**Peroxisomal acyl-coenzyme A oxidase 1 (ACX1) in Arabidopsis thaliana**

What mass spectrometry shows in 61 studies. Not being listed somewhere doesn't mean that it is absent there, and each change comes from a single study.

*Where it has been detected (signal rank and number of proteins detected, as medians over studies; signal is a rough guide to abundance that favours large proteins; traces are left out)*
  leaf epidermis — rank 220 of 3700 (1 study)
  cell suspension culture — rank 280 of 4800 (1 study)
  leaf epidermis (Arabidopsis thaliana with Fusarium graminearum) — rank 280 of 3600 (1 study)
  mature pollen — rank 370 of 3700 (1 study)
  root — rank 500 of 4800 (7 studies, 180 to 1200)
  embryo — rank 440 of 1900 (1 study)
  whole plant — rank 830 of 4600 (5 studies, 440 to 3900)
  dry seed — rank 650 of 2800 (1 study)
  seedling — rank 900 of 4200 (16 studies, middle half 460 to 1200)
  seed — rank 670 of 1400 (3 studies, 430 to 670)
  cultured cells — rank 1100 of 3500 (3 studies, 640 to 1600)
  seedling (Arabidopsis thaliana with Actinacidiphila cocklensis) — rank 930 of 2400 (1 study)
  leaf — rank 1100 of 2900 (8 studies, middle half 760 to 1400)
  seedling (Arabidopsis thaliana with Actinacidiphila bryophytorum) — rank 1000 of 2400 (1 study)
  shoot — rank 1800 of 4400 (5 studies, 420 to 2000)
  rosette — rank 2400 of 3800 (3 studies, 1100 to 2400)

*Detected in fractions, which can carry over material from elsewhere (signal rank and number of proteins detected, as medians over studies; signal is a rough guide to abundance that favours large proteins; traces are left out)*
  hypocotyl, cytosol — rank 110 of 2900 (1 study)
  cotyledon, soluble fraction — rank 140 of 1800 (1 study)
  leaf, ammonium sulfate fraction — rank 240 of 1300 (1 study)
  pollen, mitochondria — rank 200 of 880 (1 study)
  leaf apoplast, apoplastic fluid (Arabidopsis thaliana with Albugo candida) — rank 520 of 2000 (1 study)
  seed, polysomes — rank 1200 of 5300 (1 study)
  seed, monosomes — rank 1300 of 6300 (1 study)
  cell suspension culture, soluble fraction — rank 1400 of 6000 (1 study)

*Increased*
  simultaneous copper and iron deficiency vs control [rosette leaves of hydroponically grown Arabidopsis thaliana Col-0 plants]: 1.8x (n=4)
  pNHP2 line vs wild type [leaves of 28-day-old Arabidopsis thaliana plants]: 1.6x (n=3)
  8 h high light vs normal light [leaves of 5-week-old Arabidopsis thaliana Col-0 plants]: 2.6x (n=4)
  gun1-101 clpc1 double mutant (20 days) vs wild type (11 days) [seedlings of Arabidopsis thaliana Col-0]: 1.5x (n=3)
  150 mM NaCl for 2 days vs untreated, in Col-0 [seedlings of Arabidopsis thaliana Col-0]: 2.3x (n=3)
  var1-1 mutant vs wild type, under cold stress at 12 °C [whole Arabidopsis thaliana plants]: 1.6x (n=3)
  proUBQ10::sfGFP-MfnG (OMY-producing) vs wild type [shoots of 14-day-old Arabidopsis thaliana seedlings grown on MS Gelzan plates]: 2.4x (n=3)
  light-grown vs dark-grown [Arabidopsis thaliana cell suspension cultures]: 1.5x (n=4)
  carbon starvation vs control with carbon [Arabidopsis thaliana Col-0 plants]: 1.8x (n=4)
  carbon starvation vs control with carbon, in atg5 knockout [Arabidopsis thaliana plants]: 1.7x (n=4)
  nitrogen starvation vs control with nitrogen, in atg5 knockout [Arabidopsis thaliana plants]: 1.6x (n=4)
  carbon starvation vs control with carbon, in atg7 knockout [Arabidopsis thaliana plants]: 1.7x (n=4); this study has 3 more such comparisons

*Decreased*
  72 h vs 48 h after imbibition [seeds of Arabidopsis thaliana Col-0]: 1.8x (n=3)
  48 h white light vs 0 h (etiolated) [whole seedlings of Arabidopsis thaliana Col-0 grown 3 days in the dark]: 1.8x (n=3)
  72 h white light vs 0 h (etiolated) [whole seedlings of Arabidopsis thaliana Col-0 grown 3 days in the dark]: 1.6x (n=3)
  96 h white light vs 0 h (etiolated) [whole seedlings of Arabidopsis thaliana Col-0 grown 3 days in the dark]: 2x (n=3)

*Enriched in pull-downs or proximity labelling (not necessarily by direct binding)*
  mRACE pull-down of MTF-labelled mitochondria vs wild-type negative control, root cultures [mRACE affinity purifications from Arabidopsis thaliana root cultures]: 2.1x (n=3)
  mRACE pull-down of MTF-labelled mitochondria vs wild-type negative control, seedlings [mRACE affinity purifications from seedlings of Arabidopsis thaliana]: 2x (n=4)
  3HA-FBW2 pull-down vs Col-0 control [anti-HA immunoprecipitates from Arabidopsis thaliana seedlings]: quantified only in FBW2 bait (n=4)
  3HA-FBW2 pull-down in ago1-27 mutant vs Col-0 control [anti-HA immunoprecipitates from Arabidopsis thaliana seedlings]: quantified only in FBW2 in ago1-27 (n=4)
  5PCP-InsP5 bead pull-down vs control beads [shoots of 3-week-old Arabidopsis thaliana seedlings]: quantified only in InsP7 analog beads (n=2)